Title: Proteins in dog ileal mucus (1 to 449 of 3145)

Mucus was taken by scraping the terminal ileum, next to the ileocolic valve, of research-colony and privately owned dogs after euthanasia. Tissue from the colony dog was transported chilled in buffer before scraping. The material combines secreted mucus with shed epithelial cells.

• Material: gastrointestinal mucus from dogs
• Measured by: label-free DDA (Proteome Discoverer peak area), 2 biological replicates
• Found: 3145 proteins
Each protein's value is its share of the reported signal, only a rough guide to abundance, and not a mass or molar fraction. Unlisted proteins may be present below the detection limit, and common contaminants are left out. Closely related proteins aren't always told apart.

rank,gene or accession,description,abundance (%),seen in
1,QDPR,Quinoid dihydropteridine reductase,3.9,2/2
2,ACTG1,Uncharacterized protein,3.9,2/2
3,ACTA2,"Actin alpha 2, smooth muscle",3.4,2/2
4,ACTBL2,Actin beta like 2,2.6,2/2
5,CLCA1,Chloride channel accessory 1,1.6,2/2
6,A0A5F4BU46,Histone H2B,1.4,2/2
7,H4C7,Histone H4,1.4,2/2
8,AFP,Serum albumin,1.3,2/2
9,FABP1,FABP domain-containing protein,1.2,2/2
10,F1PRB0,IF rod domain-containing protein,1.2,2/2
11,H2BC13,Histone H2B,1.2,2/2
12,FABP6,Fatty acid binding protein 6,1.2,2/2
13,PPIE,Peptidyl-prolyl cis-trans isomerase E,0.87,2/2
14,ABCF2,Histone H2B,0.87,2/2
15,LGALS2,Galectin,0.79,2/2
16,VIL1,Villin 1,0.76,2/2
17,CFL1,Cofilin 1,0.72,2/2
18,E2RH46,Uncharacterized protein,0.66,2/2
19,LOC477441,Glyceraldehyde-3-phosphate dehydrogenase,0.64,2/2
20,SI,Sucrase-isomaltase,0.64,2/2
21,KRT18,IF rod domain-containing protein,0.6,2/2
22,ANPEP,Aminopeptidase,0.57,2/2
23,F1PK62,Peptidyl-prolyl cis-trans isomerase,0.57,2/2
24,A0A5F4C4W3,Uncharacterized protein,0.57,2/2
25,RPS27A,Ubiquitin-like domain-containing protein,0.55,2/2
26,ZG16,Zymogen granule protein 16,0.51,2/2
27,ATP1A1,Sodium/potassium-transporting ATPase subunit alpha,0.51,2/2
28,HSPA8,Heat shock protein family A (Hsp70) member 8,0.51,2/2
29,ATP5F1B,ATP synthase subunit beta,0.5,2/2
30,PLS1,Plastin 1,0.49,2/2
31,PKM,Pyruvate kinase,0.49,2/2
32,KRT20,Keratin 20,0.47,2/2
33,HSPA2,Heat shock protein family A (Hsp70) member 2,0.47,2/2
34,H2AC18,Histone H2A,0.45,2/2
35,LOC609402,Uncharacterized protein,0.44,2/2
36,ATP5F1A,ATP synthase subunit alpha,0.44,2/2
37,ANXA2,Annexin,0.43,2/2
38,AGR2,"Anterior gradient 2, protein disulphide isomerase family member",0.43,2/2
39,ATP1A3,Sodium/potassium-transporting ATPase subunit alpha,0.41,2/2
40,HSPA1L,Heat shock protein family A (Hsp70) member 1 like,0.39,2/2
41,HSPA5,Heat shock protein family A (Hsp70) member 5,0.38,2/2
42,GSTP1,Uncharacterized protein,0.37,2/2
43,AVIL,Advillin,0.37,2/2
44,F1PX67,H15 domain-containing protein,0.36,2/2
45,J9P5N8,Gp_dh_N domain-containing protein,0.36,2/2
46,J9PAA1,14_3_3 domain-containing protein,0.35,2/2
47,MYL6,Uncharacterized protein,0.33,2/2
48,MDH2,Malate dehydrogenase,0.33,2/2
49,HSP90AB1,Heat shock protein 90 alpha family class B member 1,0.33,2/2
50,PLS3,Plastin 3,0.33,2/2
51,ALDOA,Fructose-bisphosphate aldolase,0.33,2/2
52,PNP,Purine nucleoside phosphorylase,0.32,2/2
53,A0A5F4BYJ5,Uncharacterized protein,0.32,2/2
54,CFL2,Cofilin 2,0.32,2/2
55,CALR,Calreticulin,0.31,2/2
56,PFN1,Profilin,0.3,2/2
57,J9NWG3,Histone H2B,0.3,2/2
58,H9GWA3,Uncharacterized protein,0.29,2/2
59,EZR,FERM domain-containing protein,0.28,2/2
60,H2AZ2,Histone H2A,0.28,2/2
61,LOC106557476,Tubulin alpha chain,0.28,2/2
62,P4HB,Protein disulfide-isomerase,0.28,2/2
63,ALDH1A1,Aldedh domain-containing protein,0.27,2/2
64,LOC476006,Uncharacterized protein,0.27,2/2
65,DPP4,Dipeptidyl peptidase 4,0.27,2/2
66,H2AX,Histone H2A,0.26,2/2
67,HSP90B1,Endoplasmin,0.26,2/2
68,ALDOB,Fructose-bisphosphate aldolase,0.26,2/2
69,LDHA,L-lactate dehydrogenase,0.25,2/2
70,PDIA3,Protein disulfide-isomerase,0.25,2/2
71,EPCAM,Epithelial cell adhesion molecule,0.25,2/2
72,A0A5F4D839,Gp_dh_N domain-containing protein,0.25,2/2
73,LAP3,Leucine aminopeptidase 3,0.24,2/2
74,PKLR,Pyruvate kinase,0.24,2/2
75,ACTN4,Actinin alpha 4,0.24,2/2
76,LCP1,Lymphocyte cytosolic protein 1,0.24,2/2
77,CDH17,Cadherin 17,0.24,2/2
78,ATP1A4,Sodium/potassium-transporting ATPase subunit alpha,0.24,2/2
79,SORD,Sorbitol dehydrogenase,0.23,2/2
80,LOC100687054,Ig-like domain-containing protein,0.23,2/2
81,CSNK1G1,Peptidyl-prolyl cis-trans isomerase,0.22,2/2
82,RAB30,"RAB30, member RAS oncogene family",0.22,2/2
83,MYH14,Myosin heavy chain 14,0.22,2/2
84,MTTP,Microsomal triglyceride transfer protein,0.22,2/2
85,LOC106560188,Gp_dh_N domain-containing protein,0.22,2/2
86,HIST2H2AB,Histone H2A,0.22,2/2
87,PRDX1,Peroxiredoxin,0.21,2/2
88,MYH9,Myosin-9,0.21,2/2
89,TAGLN2,Transgelin,0.21,2/2
90,YWHAE,Tyrosine 3-monooxygenase/tryptophan 5-monooxygenase activation protein epsilon,0.21,2/2
91,ANXA4,Annexin,0.21,2/2
92,E2QZT7,14_3_3 domain-containing protein,0.2,2/2
93,SLC25A5,Solute carrier family 25 member 5,0.2,2/2
94,YWHAB,Tyrosine 3-monooxygenase/tryptophan 5-monooxygenase activation protein beta,0.2,2/2
95,SELENBP1,Selenium binding protein 1,0.2,2/2
96,CNDP2,Carnosine dipeptidase 2,0.19,2/2
97,LMNA,Uncharacterized protein,0.19,2/2
98,LGALS4,Galectin,0.19,2/2
99,NAALADL1,N-acetylated alpha-linked acidic dipeptidase like 1,0.19,2/2
100,LOC100856515,PKS_ER domain-containing protein,0.19,2/2
101,CALM3,Calmodulin,0.19,2/2
102,RAB33B,"RAB33B, member RAS oncogene family",0.19,2/2
103,ENPEP,Aminopeptidase,0.19,2/2
104,HSP90AA1,Heat shock protein 90 alpha family class A member 1,0.19,2/2
105,APOA1,Apolipoprotein A-I,0.19,2/2
106,LOC100855540,Uncharacterized protein,0.18,2/2
107,ATP1B1,Sodium/potassium-transporting ATPase subunit beta,0.18,2/2
108,J9P7L3,Peroxiredoxin,0.18,2/2
109,ARHGDIA,Rho GDP dissociation inhibitor alpha,0.18,2/2
110,SQOR,Pyr_redox_2 domain-containing protein,0.18,2/2
111,TUBB4B,Tubulin beta chain,0.18,2/2
112,LOC474938,Uncharacterized protein,0.17,2/2
113,A0A5F4D0Q5,Gp_dh_N domain-containing protein,0.17,2/2
114,YWHAQ,14_3_3 domain-containing protein,0.17,2/2
115,RDX,Radixin,0.17,2/2
116,MSN,Moesin,0.17,2/2
117,TCF25,Transcription factor 25,0.17,2/2
118,ARF3,Uncharacterized protein,0.17,2/2
119,TUBB4A,Tubulin beta chain,0.17,2/2
120,SLC25A6,Solute carrier family 25 member 6,0.17,2/2
121,MYO1A,Myosin IA,0.17,2/2
122,TPI1,Triosephosphate isomerase,0.17,2/2
123,SERPINB1,Serpin family B member 1,0.16,2/2
124,TUBA4A,Tubulin alpha chain,0.16,2/2
125,TUBB,Tubulin beta chain,0.16,2/2
126,A0A5F4BVD1,Uncharacterized protein,0.16,2/2
127,L7N0F2,Ig-like domain-containing protein,0.16,2/2
128,XPNPEP2,X-prolyl aminopeptidase 2,0.16,2/2
129,PGK1,Phosphoglycerate kinase,0.16,2/2
130,TUBB2B,Tubulin beta chain,0.16,2/2
131,J9NWJ5,Thioredoxin,0.15,2/2
132,RAB1A,Ras-related protein Rab-1A,0.15,2/2
133,G1K268,Uncharacterized protein,0.15,2/2
134,TUBB6,Tubulin beta chain,0.15,2/2
135,MYL12B,Uncharacterized protein,0.15,2/2
136,DLA88,Ig-like domain-containing protein,0.15,2/2
137,A0A5F4DI44,Gp_dh_N domain-containing protein,0.15,2/2
138,TRAP1,TNF receptor associated protein 1,0.15,2/2
139,YWHAH,Tyrosine 3-monooxygenase/tryptophan 5-monooxygenase activation protein eta,0.15,2/2
140,MUC5B,"Mucin 5B, oligomeric mucus/gel-forming",0.15,2/2
141,LOC478220,Peptidase S1 domain-containing protein,0.15,2/2
142,ACTN1,Actinin alpha 1,0.15,2/2
143,J9P9J6,Uncharacterized protein,0.15,2/2
144,J9NZ09,Tr-type G domain-containing protein,0.14,2/2
145,J9NU04,Elongation factor 1-alpha,0.14,2/2
146,F1PLM3,Tubulin alpha chain,0.14,2/2
147,PGAM1,Phosphoglycerate mutase,0.14,2/2
148,COX5B,Cytochrome c oxidase subunit 5B,0.14,2/2
149,ATP1B3,Sodium/potassium-transporting ATPase subunit beta,0.14,2/2
150,ACO2,"Aconitate hydratase, mitochondrial",0.14,2/2
151,LRPAP1,LDL receptor related protein associated protein 1,0.14,2/2
152,LOC487375,Elongation factor 1-alpha,0.14,2/2
153,J9P051,GTP_EFTU_D3 domain-containing protein,0.14,2/2
154,HADHA,Hydroxyacyl-CoA dehydrogenase trifunctional multienzyme complex subunit alpha,0.13,2/2
155,MDH1,Malate dehydrogenase,0.13,2/2
156,TKT,Transketolase,0.13,2/2
157,A0A5F4CHX9,ELFV_dehydrog domain-containing protein,0.13,2/2
158,YWHAG,Tyrosine 3-monooxygenase/tryptophan 5-monooxygenase activation protein gamma,0.13,2/2
159,HSPD1,"60 kDa heat shock protein, mitochondrial",0.13,2/2
160,HADHB,Uncharacterized protein,0.13,2/2
161,F1PPD7,Glutamate dehydrogenase,0.13,2/2
162,VDAC2,Voltage dependent anion channel 2,0.13,2/2
163,CAP1,Adenylyl cyclase-associated protein,0.13,2/2
164,IDH1,Isocitrate dehydrogenase,0.13,2/2
165,MYL9,Myosin light chain 9,0.13,2/2
166,MYH11,Myosin heavy chain 11,0.12,2/2
167,RAB10,Ras-related protein Rab-10,0.12,2/2
168,ETHE1,ETHE1 persulfide dioxygenase,0.12,2/2
169,COX4I1,Cytochrome c oxidase subunit 4I1,0.12,2/2
170,RAB43,"RAB43, member RAS oncogene family",0.12,2/2
171,KRT42,IF rod domain-containing protein,0.12,2/2
172,SLC5A1,Solute carrier family 5 member 1,0.12,2/2
173,SLC9A3R1,Na(+)/H(+) exchange regulatory cofactor NHE-RF,0.12,2/2
174,CANX,Calnexin,0.12,2/2
175,UGDH,UDP-glucose 6-dehydrogenase,0.12,2/2
176,CLCA4,Chloride channel accessory 4,0.12,2/2
177,MUC13,"Mucin 13, cell surface associated",0.12,2/2
178,ATP4A,Sodium/potassium-transporting ATPase subunit alpha,0.12,2/2
179,GSTO1,Glutathione S-transferase omega 1,0.12,2/2
180,MAPKAPK5,MAPK activated protein kinase 5,0.11,2/2
181,MAOA,Amine oxidase,0.11,2/2
182,RAB35,"RAB35, member RAS oncogene family",0.11,2/2
183,S100A10,S_100 domain-containing protein,0.11,2/2
184,AOC1,Amine oxidase,0.11,2/2
185,HNRNPA2B1,Heterogeneous nuclear ribonucleoprotein A2/B1,0.11,2/2
186,KRT222,IF rod domain-containing protein,0.11,2/2
187,MGAM,Maltase-glucoamylase,0.11,2/2
188,MEP1A,Meprin A subunit,0.11,2/2
189,TPM3,Tropomyosin 3,0.11,2/2
190,CLTC,Clathrin heavy chain,0.11,2/2
191,CLIC1,Chloride intracellular channel protein,0.11,2/2
192,PDE5A,Phosphodiesterase,0.11,2/2
193,A0A5F4D567,Uncharacterized protein,0.11,2/2
194,TF,Transferrin,0.11,2/2
195,A0A5F4CTJ2,L-lactate dehydrogenase,0.11,2/2
196,GPD1L,Glycerol-3-phosphate dehydrogenase,0.1,2/2
197,TKFC,Triokinase and FMN cyclase,0.1,2/2
198,ATP12A,Sodium/potassium-transporting ATPase subunit alpha,0.1,2/2
199,J9NYH5,Uncharacterized protein,0.1,2/2
200,A0A5F4C6Z8,Ribos_L4_asso_C domain-containing protein,0.1,2/2
201,ACTN2,Actinin alpha 2,0.1,2/2
202,CKMT1A,Uncharacterized protein,0.1,2/2
203,ENO3,Enolase 3,0.1,2/2
204,PYCARD,PYD and CARD domain containing,0.1,2/2
205,PDIA6,Protein disulfide isomerase family A member 6,0.1,2/2
206,RAB3C,"RAB3C, member RAS oncogene family",0.1,2/2
207,RAB3D,"RAB3D, member RAS oncogene family",0.1,2/2
208,ANXA13,Annexin,0.099,2/2
209,A0A5F4CY61,Uncharacterized protein,0.099,2/2
210,COX5A,"Cytochrome c oxidase subunit 5A, mitochondrial",0.098,2/2
211,PEBP1,Phosphatidylethanolamine-binding protein 1,0.098,2/2
212,SLC6A19,Transporter,0.097,2/2
213,ADH4,"Alcohol dehydrogenase 4 (class II), pi polypeptide",0.095,2/2
214,A0A5F4D5V0,Uncharacterized protein,0.094,2/2
215,RPSA,40S ribosomal protein SA,0.093,2/2
216,J9NV90,Pyruvate kinase,0.093,2/2
217,LTA4H,Leukotriene A(4) hydrolase,0.092,2/2
218,UGT1A6,UDPGT domain-containing protein,0.092,2/2
219,ACADVL,Acyl-CoA dehydrogenase very long chain,0.092,2/2
220,UQCRC2,Ubiquinol-cytochrome c reductase core protein 2,0.092,2/2
221,TPM1,Tropomyosin 1,0.092,2/2
222,ME2,Malic enzyme,0.091,2/2
223,RAB14,"RAB14, member RAS oncogene family",0.089,2/2
224,HNRNPD,Heterogeneous nuclear ribonucleoprotein D,0.088,2/2
225,RAB8B,"RAB8B, member RAS oncogene family",0.088,2/2
226,SLC25A4,Solute carrier family 25 member 4,0.087,2/2
227,SERPINB6,Serpin family B member 6,0.087,2/2
228,RAB4A,"RAB4A, member RAS oncogene family",0.087,2/2
229,LOC608760,UDPGT domain-containing protein,0.086,2/2
230,RPL11,Ribosomal protein L11,0.085,2/2
231,VDAC1,Voltage dependent anion channel 1,0.084,2/2
232,LOC475937,Transaldolase,0.082,2/2
233,IGHM,Immunoglobulin heavy constant mu,0.082,2/2
234,MYO1B,Myosin IB,0.082,2/2
235,EEF2,Eukaryotic translation elongation factor 2,0.081,2/2
236,HNRNPK,Heterogeneous nuclear ribonucleoprotein K,0.08,2/2
237,ABAT,4-aminobutyrate aminotransferase,0.079,2/2
238,J9P549,Uncharacterized protein,0.079,2/2
239,RPS26,40S ribosomal protein S26,0.079,2/2
240,SLC2A5,Solute carrier family 2 member 5,0.079,2/2
241,ENO2,Enolase 2,0.079,2/2
242,ARF4,ADP ribosylation factor 4,0.078,2/2
243,HNRNPA1,Uncharacterized protein,0.078,2/2
244,ALDH1B1,Aldehyde dehydrogenase 1 family member B1,0.078,2/2
245,MYH10,Myosin heavy chain 10,0.076,2/2
246,WDR1,WD repeat domain 1,0.076,2/2
247,GDI2,Rab GDP dissociation inhibitor,0.075,2/2
248,HNRNPAB,Heterogeneous nuclear ribonucleoprotein A/B,0.074,2/2
249,RPS8,40S ribosomal protein S8,0.073,2/2
250,ACSL5,Acyl-CoA synthetase long chain family member 5,0.073,2/2
251,DPEP1,Dipeptidase,0.073,2/2
252,ALDH1A3,Aldehyde dehydrogenase 1 family member A3,0.073,2/2
253,RPL27A,Ribosomal_L18e/L15P domain-containing protein,0.072,2/2
254,GDI1,Rab GDP dissociation inhibitor,0.072,2/2
255,ABHD14B,Abhydrolase domain containing 14B,0.072,2/2
256,HMGB1,High mobility group protein B1,0.072,2/2
257,ETFA,Electron transfer flavoprotein subunit alpha,0.072,2/2
258,CS,Citrate synthase,0.071,2/2
259,CDH1,Cadherin-1,0.071,2/2
260,VCP,Valosin containing protein,0.071,2/2
261,IQGAP1,IQ motif containing GTPase activating protein 1,0.071,2/2
262,H3-3A,Histone H3,0.071,2/2
263,SLC25A3,Uncharacterized protein,0.07,2/2
264,RPS18,40S ribosomal protein S18,0.07,2/2
265,PAPSS2,3'-phosphoadenosine 5'-phosphosulfate synthase 2,0.07,2/2
266,CAPZB,F-actin-capping protein subunit beta,0.069,2/2
267,ACTR2,Actin-related protein 2,0.069,2/2
268,RPL9,Ribosomal protein L9,0.069,2/2
269,HADH,Hydroxyacyl-CoA dehydrogenase,0.069,2/2
270,TPM4,Tropomyosin 4,0.069,2/2
271,DNPEP,Aspartyl aminopeptidase,0.069,2/2
272,A0A5F4C1C4,Uncharacterized protein,0.069,2/2
273,AHCY,Adenosylhomocysteinase,0.069,2/2
274,FLNB,Filamin B,0.068,2/2
275,PDIA4,Protein disulfide-isomerase A4,0.067,2/2
276,SENP3,Uncharacterized protein,0.067,2/2
277,EEF1G,Uncharacterized protein,0.067,2/2
278,ACTR3,Actin related protein 3,0.067,2/2
279,RPL7,Uncharacterized protein,0.067,2/2
280,ARF5,ADP ribosylation factor 5,0.067,2/2
281,PLEC,Plectin,0.065,2/2
282,EIF4A2,Eukaryotic translation initiation factor 4A2,0.065,2/2
283,RAB7A,Ras-related protein Rab-7a,0.065,2/2
284,A0A5F4D6N0,IF rod domain-containing protein,0.065,2/2
285,E2R4C5,Uncharacterized protein,0.065,2/2
286,A0A5F4BSW0,Uncharacterized protein,0.064,2/2
287,DLST,Dihydrolipoamide S-succinyltransferase,0.064,2/2
288,ARPC4,Actin-related protein 2/3 complex subunit 4,0.063,2/2
289,CDC123,Cell division cycle 123,0.063,2/2
290,RBP2,Retinol binding protein 2,0.063,2/2
291,CPA3,Carboxypeptidase B,0.063,2/2
292,RPL7A,60S ribosomal protein L7a,0.063,2/2
293,CPA1,Carboxypeptidase A1,0.063,2/2
294,RPL18,Ribosomal protein L18,0.062,2/2
295,GSN,Gelsolin,0.062,2/2
296,CLTCL1,Clathrin heavy chain,0.062,2/2
297,HSPA9,"Stress-70 protein, mitochondrial",0.062,2/2
298,MAOB,Amine oxidase,0.061,2/2
299,RPS4X,40S ribosomal protein S4,0.061,2/2
300,RPL22,Ribosomal protein L22,0.061,2/2
301,HNRNPH1,Heterogeneous nuclear ribonucleoprotein H1,0.061,2/2
302,TSPAN8,Tetraspanin,0.06,2/2
303,PIGR,Uncharacterized protein,0.06,2/2
304,EPPK1,Uncharacterized protein,0.06,2/2
305,TMIGD1,Transmembrane and immunoglobulin domain containing 1,0.059,2/2
306,PEPD,Peptidase D,0.059,2/2
307,TPM2,Tropomyosin 2,0.059,2/2
308,DBI,Acyl-CoA-binding protein,0.059,2/2
309,TFPT,TCF3 fusion partner,0.058,2/2
310,A0A5F4C4I9,Uncharacterized protein,0.057,2/2
311,GALK1,Galactokinase,0.057,2/2
312,HNRNPF,Heterogeneous nuclear ribonucleoprotein F,0.057,2/2
313,FKBP1A,Peptidylprolyl isomerase,0.056,2/2
314,NAALAD2,N-acetylated alpha-linked acidic dipeptidase 2,0.056,2/2
315,A0A5F4C461,S5 DRBM domain-containing protein,0.056,2/2
316,GLO1,Lactoylglutathione lyase,0.056,2/2
317,RPS20,Ribosomal_S10 domain-containing protein,0.056,2/2
318,IDH2,Isocitrate dehydrogenase,0.056,2/2
319,NEK9,NIMA related kinase 9,0.055,2/2
320,ARPC5,Actin-related protein 2/3 complex subunit 5,0.055,2/2
321,RPS6,40S ribosomal protein S6,0.055,2/2
322,A0A5F4BSL9,Uncharacterized protein,0.055,2/2
323,UBA1,Ubiquitin like modifier activating enzyme 1,0.055,2/2
324,SCIN,Scinderin,0.054,2/2
325,RPS25,40S ribosomal protein S25,0.054,2/2
326,SULT1D1,Sulfotransferase,0.054,2/2
327,SUCLG2,Succinate--CoA ligase,0.054,2/2
328,PRDX2,Peroxiredoxin,0.054,2/2
329,CLIC5,Chloride intracellular channel protein,0.054,2/2
330,NASP,Nuclear autoantigenic sperm protein,0.054,2/2
331,F2Z4N1,Uncharacterized protein,0.053,2/2
332,SRSF7,Serine and arginine rich splicing factor 7,0.053,2/2
333,ATP2A2,Calcium-transporting ATPase,0.053,2/2
334,PSMA7,Proteasome endopeptidase complex,0.053,2/2
335,ARPC2,Arp2/3 complex 34 kDa subunit,0.053,2/2
336,CYBRD1,Cytochrome b reductase 1,0.052,2/2
337,E2RLZ4,60S acidic ribosomal protein P0,0.052,2/2
338,RPN2,Dolichyl-diphosphooligosaccharide--protein glycosyltransferase subunit 2,0.051,2/2
339,MVP,Uncharacterized protein,0.051,2/2
340,LOC106558887,Ribosomal_L23eN domain-containing protein,0.051,2/2
341,C30H15orf48,Chromosome 30 C15orf48 homolog,0.05,2/2
342,HNRNPU,Heterogeneous nuclear ribonucleoprotein U,0.05,2/2
343,ACADM,Acyl-CoA dehydrogenase medium chain,0.05,2/2
344,RAN,GTP-binding nuclear protein Ran,0.05,2/2
345,PPA1,Uncharacterized protein,0.05,2/2
346,COQ10B,Coenzyme Q10B,0.05,2/2
347,HNRNPC,RRM domain-containing protein,0.049,2/2
348,GPD2,Glycerol-3-phosphate dehydrogenase,0.049,2/2
349,ABCB1,ATP binding cassette subfamily B member 1,0.049,2/2
350,FH,Fumarate hydratase,0.048,2/2
351,XPNPEP1,X-prolyl aminopeptidase 1,0.048,2/2
352,RPS24,40S ribosomal protein S24,0.048,2/2
353,GDA,Guanine deaminase,0.048,2/2
354,CRYZ,PKS_ER domain-containing protein,0.048,2/2
355,LOC475818,C-type lectin domain-containing protein,0.048,2/2
356,LOC480491,"GTP:AMP phosphotransferase AK3, mitochondrial",0.048,2/2
357,ARPC3,Actin-related protein 2/3 complex subunit 3,0.047,2/2
358,EPS8L3,EPS8 like 3,0.047,2/2
359,ALDOC,Fructose-bisphosphate aldolase,0.047,2/2
360,IGKC,Immunoglobulin kappa constant,0.047,2/2
361,EFHD1,EF-hand domain family member D1,0.047,2/2
362,MEP1B,Meprin A subunit,0.047,2/2
363,JCHAIN,Joining chain of multimeric IgA and IgM,0.047,2/2
364,SFPQ,Splicing factor proline and glutamine rich,0.047,2/2
365,ALPI,Alkaline phosphatase,0.047,2/2
366,GPA33,Glycoprotein A33,0.047,2/2
367,CYB5A,Cytochrome b5 heme-binding domain-containing protein,0.046,2/2
368,ACSF2,Acyl-CoA synthetase family member 2,0.046,2/2
369,RPS7,40S ribosomal protein S7,0.046,2/2
370,ACE2,Angiotensin-converting enzyme,0.046,2/2
371,ADA,Adenosine deaminase,0.046,2/2
372,GPI,Glucose-6-phosphate isomerase,0.045,2/2
373,PRDX6,Peroxiredoxin,0.045,2/2
374,PRDX4,Peroxiredoxin,0.045,2/2
375,TTN,Titin,0.045,2/2
376,DLA,MHC class II DR alpha chain,0.045,2/2
377,A0A5F4CUF9,"Succinate dehydrogenase [ubiquinone] iron-sulfur subunit, mitochondrial",0.045,2/2
378,HPGD,15-hydroxyprostaglandin dehydrogenase,0.044,2/2
379,RPLP0,60S acidic ribosomal protein P0,0.044,2/2
380,AHNAK,AHNAK nucleoprotein,0.044,2/2
381,A0A5F4C2K9,Rab GDP dissociation inhibitor,0.044,2/2
382,TUFM,Elongation factor Tu,0.044,2/2
383,SFXN1,Sidoreflexin,0.044,2/2
384,LOC479912,Uncharacterized protein,0.043,2/2
385,HK2,Hexokinase 2,0.043,2/2
386,OGDH,Transket_pyr domain-containing protein,0.043,2/2
387,PDZK1,Uncharacterized protein,0.043,2/2
388,SRSF3,Serine and arginine rich splicing factor 3,0.043,2/2
389,CTNNA1,Catenin alpha 1,0.043,2/2
390,PRDX3,Peroxiredoxin,0.043,2/2
391,SSR1,Translocon-associated protein subunit alpha,0.043,2/2
392,ACTN3,Actinin alpha 3,0.042,2/2
393,MPST,Mercaptopyruvate sulfurtransferase,0.042,2/2
394,RPL13,60S ribosomal protein L13,0.042,2/2
395,RACK1,Receptor for activated C kinase 1,0.042,2/2
396,J9JHW4,Proteasome endopeptidase complex,0.042,2/2
397,RPL10A,Ribosomal protein,0.041,2/2
398,LOC102151342,"ATP synthase subunit d, mitochondrial",0.041,2/2
399,PSME1,Proteasome activator subunit 1,0.041,2/2
400,B2M,Beta-2-microglobulin,0.041,2/2
401,RAP1A,"RAP1A, member of RAS oncogene family",0.04,2/2
402,C1QBP,Complement C1q binding protein,0.04,2/2
403,MYO7B,Myosin VIIB,0.04,2/2
404,ANXA11,Annexin,0.04,2/2
405,PTGR1,Prostaglandin reductase 1,0.04,2/2
406,UGT3A2,UDPGT domain-containing protein,0.04,1/2
407,ATP5O,Mitochondrial ATP synthase subunit OSCP subunit,0.04,2/2
408,A0A5F4DB33,Uncharacterized protein,0.04,2/2
409,BLMH,Bleomycin hydrolase,0.039,2/2
410,LOC475521,Peptidase S1 domain-containing protein,0.039,2/2
411,SERPINA1,Serpin family A member 1,0.039,2/2
412,RAP1B,"RAP1B, member of RAS oncogene family",0.039,2/2
413,PSMA1,Proteasome subunit alpha type,0.039,2/2
414,XDH,Xanthine dehydrogenase,0.039,2/2
415,PHB,Prohibitin,0.038,2/2
416,RPL6,60S ribosomal protein L6,0.038,2/2
417,MYO6,Myosin VI,0.038,2/2
418,PSMB1,Proteasome subunit beta,0.038,2/2
419,EIF4H,Eukaryotic translation initiation factor 4H,0.037,2/2
420,TTR,Transthyretin,0.037,2/2
421,RPL3,Uncharacterized protein,0.037,2/2
422,UQCR10,"Ubiquinol-cytochrome c reductase, complex III subunit X",0.037,2/2
423,IDH3A,Isocitrate dehydrogenase,0.037,2/2
424,DMBT1,Deleted in malignant brain tumors 1,0.037,2/2
425,GNG12,Guanine nucleotide-binding protein subunit gamma,0.036,2/2
426,J9P9D9,Nucleoside diphosphate kinase,0.036,2/2
427,RPLP2,Uncharacterized protein,0.036,2/2
428,NCL,Nucleolin,0.036,2/2
429,AIFM1,Apoptosis inducing factor mitochondria associated 1,0.036,2/2
430,ALDH3A2,Aldehyde dehydrogenase 3 family member A2,0.036,2/2
431,PSMB3,Proteasome subunit beta,0.036,2/2
432,CORO1B,Coronin,0.036,2/2
433,NME1,Nucleoside diphosphate kinase A,0.036,2/2
434,E2RHH8,"ATP synthase subunit d, mitochondrial",0.036,2/2
435,ATP2A1,Calcium-transporting ATPase,0.036,2/2
436,PGD,"6-phosphogluconate dehydrogenase, decarboxylating",0.036,2/2
437,MTHFD1,"Methylenetetrahydrofolate dehydrogenase, cyclohydrolase and formyltetrahydrofolate synthetase 1",0.035,2/2
438,SULT1A1,Sulfotransferase,0.035,2/2
439,BSG,Basigin,0.035,2/2
440,GFPT1,Glutamine--fructose-6-phosphate transaminase 1,0.035,2/2
441,CD79A,Uncharacterized protein,0.035,2/2
442,A0A5F4DGQ0,ApaG domain-containing protein,0.035,2/2
443,RPL19,Ribosomal protein L19,0.034,2/2
444,DDOST,Dolichyl-diphosphooligosaccharide--protein glycosyltransferase 48 kDa subunit,0.034,2/2
445,EFHD2,EF-hand domain family member D2,0.034,2/2
446,PTBP1,Polypyrimidine tract binding protein 1,0.034,2/2
447,BPNT1,"3'(2'), 5'-bisphosphate nucleotidase 1",0.034,2/2
448,GC,GC vitamin D binding protein,0.034,2/2
449,A0A5F4CSF0,Ig-like domain-containing protein,0.034,2/2

Ileal bile-acid-binding protein (FABP6) ranks among the most abundant proteins, as expected for the distal small intestine, where bile acids are reabsorbed. Goblet-cell products are also prominent, including CLCA1, ZG16 and AGR2, alongside enterocyte proteins such as villin 1 and sucrase-isomaltase.